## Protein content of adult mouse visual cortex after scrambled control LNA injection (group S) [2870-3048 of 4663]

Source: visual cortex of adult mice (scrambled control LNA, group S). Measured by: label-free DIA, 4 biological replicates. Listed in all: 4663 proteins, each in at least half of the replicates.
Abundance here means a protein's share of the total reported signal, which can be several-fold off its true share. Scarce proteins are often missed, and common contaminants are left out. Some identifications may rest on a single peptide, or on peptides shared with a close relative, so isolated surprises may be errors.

| rank | gene | protein id | description | share (ppm) | seen in |
| --- | --- | --- | --- | --- | --- |
| 2870 | Bpgm | P15327 | Bisphosphoglycerate mutase | 30 | 4/4 |
| 2871 | Kcnj6 | P48542 | G protein-activated inward rectifier potassium channel 2 | 30 | 4/4 |
| 2872 | Slk | O54988 | STE20-like serine/threonine-protein kinase | 30 | 4/4 |
| 2873 | Ralbp1 | Q62172 | RalA-binding protein 1 | 29 | 4/4 |
| 2874 | Emc10 | Q3TAS6 | ER membrane protein complex subunit 10 | 29 | 4/4 |
| 2875 | Cacna1b | O55017 | Voltage-dependent N-type calcium channel subunit alpha-1B | 29 | 4/4 |
| 2876 | Ccs | Q9WU84 | Copper chaperone for superoxide dismutase | 29 | 3/4 |
| 2877 | Ranbp9 | P69566 | Ran-binding protein 9 | 29 | 4/4 |
| 2878 | Esyt1 | Q3U7R1 | Extended synaptotagmin-1 | 29 | 4/4 |
| 2879 | Hnmt | Q91VF2 | Histamine N-methyltransferase | 29 | 4/4 |
| 2880 | Ranbp2 | Q9ERU9 | E3 SUMO-protein ligase RanBP2 | 29 | 4/4 |
| 2881 | Stard10 | Q9JMD3 | START domain-containing protein 10 | 29 | 4/4 |
| 2882 | Timm17b | Q9Z0V7 | Mitochondrial import inner membrane translocase subunit Tim17-B | 29 | 4/4 |
| 2883 | Lrrc8a | Q80WG5 | Volume-regulated anion channel subunit LRRC8A | 29 | 4/4 |
| 2884 | Kifap3 | P70188 | Kinesin-associated protein 3 | 29 | 4/4 |
| 2885 | Ptrh2 | Q8R2Y8 | Peptidyl-tRNA hydrolase 2, mitochondrial | 29 | 4/4 |
| 2886 | Srp68 | Q8BMA6 | Signal recognition particle subunit SRP68 | 29 | 4/4 |
| 2887 | Htt | P42859 | Huntingtin | 29 | 4/4 |
| 2888 | Znf428 | Q8C1M2 | Zinc finger protein 428 | 29 | 4/4 |
| 2889 | Ugt8 | Q64676 | 2-hydroxyacylsphingosine 1-beta-galactosyltransferase | 29 | 4/4 |
| 2890 | Pnpo | Q91XF0 | Pyridoxine-5'-phosphate oxidase | 29 | 4/4 |
| 2891 | Commd10 | Q8JZY2 | COMM domain-containing protein 10 | 29 | 3/4 |
| 2892 | Nrbp2 | Q91V36 | Nuclear receptor-binding protein 2 | 29 | 4/4 |
| 2893 | Agrn | A2ASQ1 | Agrin | 29 | 4/4 |
| 2894 | Spred1 | Q924S8 | Sprouty-related, EVH1 domain-containing protein 1 | 29 | 4/4 |
| 2895 | Tusc3 | Q8BTV1 | Dolichyl-diphosphooligosaccharide--protein glycosyltransferase subunit TUSC3 | 29 | 4/4 |
| 2896 | Sco1 | Q5SUC9 | Protein SCO1 homolog, mitochondrial | 29 | 3/4 |
| 2897 | Morn4 | Q6PGF2 | MORN repeat-containing protein 4 | 29 | 4/4 |
| 2898 | Ptcd3 | Q14C51 | Small ribosomal subunit protein mS39 | 29 | 4/4 |
| 2899 | Ccdc47 | Q9D024 | PAT complex subunit CCDC47 | 29 | 4/4 |
| 2900 | Armc8 | Q9DBR3 | Armadillo repeat-containing protein 8 | 29 | 4/4 |
| 2901 | Svop | Q8BFT9 | Synaptic vesicle 2-related protein | 29 | 4/4 |
| 2902 | Vcam1 | P29533 | Vascular cell adhesion protein 1 | 29 | 4/4 |
| 2903 | Rwdd1 | Q9CQK7 | RWD domain-containing protein 1 | 29 | 4/4 |
| 2904 | Kyat3 | Q71RI9 | Kynurenine--oxoglutarate transaminase 3 | 29 | 4/4 |
| 2905 | Lamtor5 | Q9D1L9 | Ragulator complex protein LAMTOR5 | 29 | 4/4 |
| 2906 | Prex1 | Q69ZK0 | Phosphatidylinositol 3,4,5-trisphosphate-dependent Rac exchanger 1 protein | 29 | 4/4 |
| 2907 | Exosc10 | P56960 | Exosome complex component 10 | 29 | 4/4 |
| 2908 | Tnpo3 | Q6P2B1 | Transportin-3 | 29 | 4/4 |
| 2909 | Ttc1 | Q91Z38 | Tetratricopeptide repeat protein 1 | 29 | 4/4 |
| 2910 | Pnpla8 | Q8K1N1 | Calcium-independent phospholipase A2-gamma | 29 | 4/4 |
| 2911 | Adcy1 | O88444 | Adenylate cyclase type 1 | 29 | 4/4 |
| 2912 | Rer1 | Q9CQU3 | Protein RER1 | 29 | 4/4 |
| 2913 | Dr1 | Q91WV0 | Protein Dr1 | 29 | 4/4 |
| 2914 | Mcee | Q9D1I5 | Methylmalonyl-CoA epimerase, mitochondrial | 29 | 4/4 |
| 2915 | Commd2 | Q8BXC6 | COMM domain-containing protein 2 | 29 | 4/4 |
| 2916 | Pam16 | Q9CQV1 | Mitochondrial import inner membrane translocase subunit TIM16 | 29 | 4/4 |
| 2917 | Eny2 | Q9JIX0 | Transcription and mRNA export factor ENY2 | 28 | 4/4 |
| 2918 | Ctsl | P06797 | Procathepsin L | 28 | 4/4 |
| 2919 | Srp14 | P16254 | Signal recognition particle 14 kDa protein | 28 | 4/4 |
| 2920 | Myh14 | Q6URW6 | Myosin-14 | 28 | 4/4 |
| 2921 | Gcdh | Q60759 | Glutaryl-CoA dehydrogenase, mitochondrial | 28 | 4/4 |
| 2922 | Armc6 | Q8BNU0 | Armadillo repeat-containing protein 6 | 28 | 4/4 |
| 2923 | Macrod1 | Q922B1 | ADP-ribose glycohydrolase MACROD1 | 28 | 4/4 |
| 2924 | Vip | P32648 | VIP peptides | 28 | 3/4 |
| 2925 | Ca1 | P13634 | Carbonic anhydrase 1 | 28 | 4/4 |
| 2926 | Cacna2d2 | Q6PHS9 | Voltage-dependent calcium channel subunit alpha-2/delta-2 | 28 | 4/4 |
| 2927 | Araf | P04627 | Serine/threonine-protein kinase A-Raf | 28 | 4/4 |
| 2928 | Slc20a1 | Q61609 | Sodium-dependent phosphate transporter 1 | 28 | 4/4 |
| 2929 | Sec23ip | Q6NZC7 | SEC23-interacting protein | 28 | 4/4 |
| 2930 | Mon2 | Q80TL7 | Protein MON2 homolog | 28 | 4/4 |
| 2931 | Lnpep | Q8C129 | Leucyl-cystinyl aminopeptidase | 28 | 4/4 |
| 2932 | Jagn1 | Q5XKN4 | Protein jagunal homolog 1 | 28 | 4/4 |
| 2933 | Ncstn | P57716 | Nicastrin | 28 | 4/4 |
| 2934 | Gpcpd1 | Q8C0L9 | Glycerophosphocholine phosphodiesterase GPCPD1 | 28 | 4/4 |
| 2935 | Rin1 | Q921Q7 | Ras and Rab interactor 1 | 28 | 4/4 |
| 2936 | Stx8 | O88983 | Syntaxin-8 | 28 | 4/4 |
| 2937 | Ubl3 | Q9Z2M6 | Ubiquitin-like protein 3 | 28 | 4/4 |
| 2938 | Rnps1 | Q99M28 | RNA-binding protein with serine-rich domain 1 | 28 | 4/4 |
| 2939 | Rab24 | P35290 | Ras-related protein Rab-24 | 28 | 4/4 |
| 2940 | Ube2r2 | Q6ZWZ2 | Ubiquitin-conjugating enzyme E2 R2 | 28 | 4/4 |
| 2941 | Emc3 | Q99KI3 | ER membrane protein complex subunit 3 | 28 | 4/4 |
| 2942 | Slirp | Q9D8T7 | SRA stem-loop-interacting RNA-binding protein, mitochondrial | 28 | 4/4 |
| 2943 | Lamp5 | Q9D387 | Lysosome-associated membrane glycoprotein 5 | 28 | 4/4 |
| 2944 | Ppp4c | P97470 | Serine/threonine-protein phosphatase 4 catalytic subunit | 28 | 4/4 |
| 2945 | Col4a1 | P02463 | Collagen alpha-1(IV) chain | 28 | 4/4 |
| 2946 | Sh3kbp1 | Q8R550 | SH3 domain-containing kinase-binding protein 1 | 28 | 4/4 |
| 2947 | Pycard | Q9EPB4 | Apoptosis-associated speck-like protein containing a CARD | 28 | 4/4 |
| 2948 | Marchf5 | Q3KNM2 | E3 ubiquitin-protein ligase MARCHF5 | 28 | 4/4 |
| 2949 | Gamt | O35969 | Guanidinoacetate N-methyltransferase | 28 | 4/4 |
| 2950 | Eml1 | Q05BC3 | Echinoderm microtubule-associated protein-like 1 | 28 | 4/4 |
| 2951 | Urod | P70697 | Uroporphyrinogen decarboxylase | 28 | 4/4 |
| 2952 | Mt1 | P02802 | Metallothionein-1 | 28 | 4/4 |
| 2953 | Ppp6r3 | Q922D4 | Serine/threonine-protein phosphatase 6 regulatory subunit 3 | 28 | 4/4 |
| 2954 | Mrps30 | Q9D0G0 | Large ribosomal subunit protein mL65 | 28 | 4/4 |
| 2955 | Wdr82 | Q8BFQ4 | WD repeat-containing protein 82 | 28 | 4/4 |
| 2956 | Fxn | O35943 | Frataxin, mitochondrial | 28 | 4/4 |
| 2957 | Sf3b6 | P59708 | Splicing factor 3B subunit 6 | 27 | 4/4 |
| 2958 | Acap2 | Q6ZQK5 | Arf-GAP with coiled-coil, ANK repeat and PH domain-containing protein 2 | 27 | 4/4 |
| 2959 | Chn1 | Q91V57 | N-chimaerin | 27 | 4/4 |
| 2960 | Scfd1 | Q8BRF7 | Sec1 family domain-containing protein 1 | 27 | 4/4 |
| 2961 | Tbcc | Q8VCN9 | Tubulin-specific chaperone C | 27 | 4/4 |
| 2962 | Plgrkt | Q9D3P8 | Plasminogen receptor (KT) | 27 | 4/4 |
| 2963 | Rab31 | Q921E2 | Ras-related protein Rab-31 | 27 | 4/4 |
| 2964 | Rprd1a | Q8VDS4 | Regulation of nuclear pre-mRNA domain-containing protein 1A | 27 | 4/4 |
| 2965 | Pum1 | Q80U78 | Pumilio homolog 1 | 27 | 4/4 |
| 2966 | Iqsec3 | Q3TES0 | IQ motif and SEC7 domain-containing protein 3 | 27 | 4/4 |
| 2967 | Cacnb3 | P54285 | Voltage-dependent L-type calcium channel subunit beta-3 | 27 | 4/4 |
| 2968 | Exoc6b | A6H5Z3 | Exocyst complex component 6B | 27 | 4/4 |
| 2969 | Plbd2 | Q3TCN2 | Putative phospholipase B-like 2 | 27 | 4/4 |
| 2970 | Lims1 | Q99JW4 | LIM and senescent cell antigen-like-containing domain protein 1 | 27 | 4/4 |
| 2971 | Tbce | Q8CIV8 | Tubulin-specific chaperone E | 27 | 4/4 |
| 2972 | Snrpf | P62307 | Small nuclear ribonucleoprotein F | 27 | 4/4 |
| 2973 | Gabra2 | P26048 | Gamma-aminobutyric acid receptor subunit alpha-2 | 27 | 4/4 |
| 2974 | Atg4b | Q8BGE6 | Cysteine protease ATG4B | 27 | 4/4 |
| 2975 | Akt1s1 | Q9D1F4 | Proline-rich AKT1 substrate 1 | 27 | 4/4 |
| 2976 | Uap1 | Q91YN5 | UDP-N-acetylhexosamine pyrophosphorylase | 27 | 4/4 |
| 2977 | Akr1e2 | Q9DCT1 | 1,5-anhydro-D-fructose reductase | 27 | 4/4 |
| 2978 | Serpina1e | Q00898 | Alpha-1-antitrypsin 1-5 | 27 | 4/4 |
| 2979 | Rgs14 | P97492 | Regulator of G-protein signaling 14 | 27 | 4/4 |
| 2980 | Ciapin1 | Q8WTY4 | Anamorsin | 27 | 4/4 |
| 2981 | Snf8 | Q9CZ28 | Vacuolar-sorting protein SNF8 | 27 | 4/4 |
| 2982 | Fam81a | Q3UXZ6 | Protein FAM81A | 27 | 4/4 |
| 2983 | Cetn2 | Q9R1K9 | Centrin-2 | 27 | 4/4 |
| 2984 | Fam205a | A2APU8 | Protein FAM205A | 27 | 4/4 |
| 2985 | Vac14 | Q80WQ2 | Protein VAC14 homolog | 27 | 4/4 |
| 2986 | Pja1/Pja2 | O55176 | E3 ubiquitin-protein ligase Praja-1 | 27 | 4/4 |
| 2987 | Tbc1d10a | P58802 | TBC1 domain family member 10A | 27 | 4/4 |
| 2988 | Anapc4 | Q91W96 | Anaphase-promoting complex subunit 4 | 27 | 4/4 |
| 2989 | Hcn1 | O88704 | Potassium/sodium hyperpolarization-activated cyclic nucleotide-gated channel 1 | 27 | 4/4 |
| 2990 | Stt3b | Q3TDQ1 | Dolichyl-diphosphooligosaccharide--protein glycosyltransferase subunit STT3B | 27 | 4/4 |
| 2991 | Trappc2 | Q9CQP2 | Trafficking protein particle complex subunit 2 | 27 | 4/4 |
| 2992 | Asphd2 | Q80VP9 | Aspartate beta-hydroxylase domain-containing protein 2 | 27 | 4/4 |
| 2993 | Edc4 | Q3UJB9 | Enhancer of mRNA-decapping protein 4 | 27 | 4/4 |
| 2994 | Gid8 | Q9D7M1 | Glucose-induced degradation protein 8 homolog | 27 | 4/4 |
| 2995 | Tm9sf3 | Q9ET30 | Transmembrane 9 superfamily member 3 | 27 | 4/4 |
| 2996 | Naga | Q9QWR8 | Alpha-N-acetylgalactosaminidase | 27 | 4/4 |
| 2997 | Scg5 | P12961 | Neuroendocrine protein 7B2 | 27 | 4/4 |
| 2998 | Fmnl1 | Q9JL26 | Formin-like protein 1 | 27 | 4/4 |
| 2999 | Sf3a1 | Q8K4Z5 | Splicing factor 3A subunit 1 | 27 | 4/4 |
| 3000 | Atp8a2 | P98200 | Phospholipid-transporting ATPase IB | 27 | 4/4 |
| 3001 | Pam | P97467 | Peptidyl-glycine alpha-amidating monooxygenase | 27 | 4/4 |
| 3002 | Strip1 | Q8C079 | Striatin-interacting protein 1 | 27 | 4/4 |
| 3003 | Spcs2 | Q9CYN2 | Signal peptidase complex subunit 2 | 27 | 4/4 |
| 3004 | Opalin | Q7M750 | Opalin | 27 | 4/4 |
| 3005 | Psmf1 | Q8BHL8 | Proteasome inhibitor PI31 subunit | 26 | 4/4 |
| 3006 | Cnot1 | Q6ZQ08 | CCR4-NOT transcription complex subunit 1 | 26 | 4/4 |
| 3007 | Stxbp3 | Q60770 | Syntaxin-binding protein 3 | 26 | 4/4 |
| 3008 | Vkorc1l1 | Q6TEK5 | Vitamin K epoxide reductase complex subunit 1-like protein 1 | 26 | 4/4 |
| 3009 | Adgrb3 | Q80ZF8 | Adhesion G protein-coupled receptor B3 | 26 | 4/4 |
| 3010 | Nup93 | Q8BJ71 | Nuclear pore complex protein Nup93 | 26 | 4/4 |
| 3011 | Nat14 | Q8BVG8 | Probable N-acetyltransferase 14 | 26 | 4/4 |
| 3012 | Aimp2 | Q8R010 | Aminoacyl tRNA synthase complex-interacting multifunctional protein 2 | 26 | 4/4 |
| 3013 | Arfgef2 | A2A5R2 | Brefeldin A-inhibited guanine nucleotide-exchange protein 2 | 26 | 4/4 |
| 3014 | Ptbp1 | P17225 | Polypyrimidine tract-binding protein 1 | 26 | 4/4 |
| 3015 | Mrps5 | Q99N87 | Small ribosomal subunit protein uS5m | 26 | 4/4 |
| 3016 | Snrpc | Q62241 | U1 small nuclear ribonucleoprotein C | 26 | 4/4 |
| 3017 | Trappc11 | B2RXC1 | Trafficking protein particle complex subunit 11 | 26 | 4/4 |
| 3018 | Glb1 | P23780 | Beta-galactosidase | 26 | 4/4 |
| 3019 | Pcsk2 | P21661 | Neuroendocrine convertase 2 | 26 | 4/4 |
| 3020 | Tbc1d5 | Q80XQ2 | TBC1 domain family member 5 | 26 | 4/4 |
| 3021 | Eif2b4 | Q61749 | Translation initiation factor eIF2B subunit delta | 26 | 4/4 |
| 3022 | Bcam | Q9R069 | Basal cell adhesion molecule | 26 | 4/4 |
| 3023 | Tiam2 | Q6ZPF3 | Rho guanine nucleotide exchange factor TIAM2 | 26 | 4/4 |
| 3024 | Cbr4 | Q91VT4 | 3-oxoacyl-[acyl-carrier-protein] reductase | 26 | 4/4 |
| 3025 | Asphd1 | Q2TA57 | Aspartate beta-hydroxylase domain-containing protein 1 | 26 | 4/4 |
| 3026 | Trmt112 | Q9DCG9 | Multifunctional methyltransferase subunit TRM112-like protein | 26 | 4/4 |
| 3027 | Crat | P47934 | Carnitine O-acetyltransferase | 26 | 4/4 |
| 3028 | Mrps27 | Q8BK72 | Small ribosomal subunit protein mS27 | 26 | 4/4 |
| 3029 | Ptprn2 | P80560 | Receptor-type tyrosine-protein phosphatase N2 | 26 | 4/4 |
| 3030 | Sumo2 | P61957 | Small ubiquitin-related modifier 2 | 26 | 4/4 |
| 3031 | Ppp1r16a | Q923M0 | Protein phosphatase 1 regulatory subunit 16A | 26 | 4/4 |
| 3032 | Bcat2 | O35855 | Branched-chain-amino-acid aminotransferase, mitochondrial | 26 | 4/4 |
| 3033 | Lsm14a | Q8K2F8 | Protein LSM14 homolog A | 26 | 4/4 |
| 3034 | Stx16 | Q8BVI5 | Syntaxin-16 | 26 | 4/4 |
| 3035 | Hccs | P53702 | Holocytochrome c-type synthase | 26 | 4/4 |
| 3036 | Clcn3 | P51791 | H(+)/Cl(-) exchange transporter 3 | 26 | 4/4 |
| 3037 | Cavin1 | O54724 | Caveolae-associated protein 1 | 26 | 4/4 |
| 3038 | Syt3 | O35681 | Synaptotagmin-3 | 26 | 4/4 |
| 3039 | Rasa3 | Q60790 | Ras GTPase-activating protein 3 | 26 | 4/4 |
| 3040 | Agfg2 | Q80WC7 | Arf-GAP domain and FG repeat-containing protein 2 | 26 | 4/4 |
| 3041 | Smad2/Smad3/Smad9 | Q62432 | Mothers against decapentaplegic homolog 2 | 26 | 4/4 |
| 3042 | Rab3ip | Q68EF0 | Rab-3A-interacting protein | 26 | 4/4 |
| 3043 | Ccdc6 | D3YZP9 | Coiled-coil domain-containing protein 6 | 26 | 4/4 |
| 3044 | Pcyt1a | P49586 | Choline-phosphate cytidylyltransferase A | 26 | 4/4 |
| 3045 | RtcA | Q9D7H3 | RNA 3'-terminal phosphate cyclase | 26 | 4/4 |
| 3046 | Sart3 | Q9JLI8 | Spliceosome associated factor 3, U4/U6 recycling protein | 26 | 4/4 |
| 3047 | Begain | Q68EF6 | Brain-enriched guanylate kinase-associated protein | 26 | 4/4 |
| 3048 | Kcnd2 | Q9Z0V2 | A-type voltage-gated potassium channel KCND2 | 26 | 4/4 |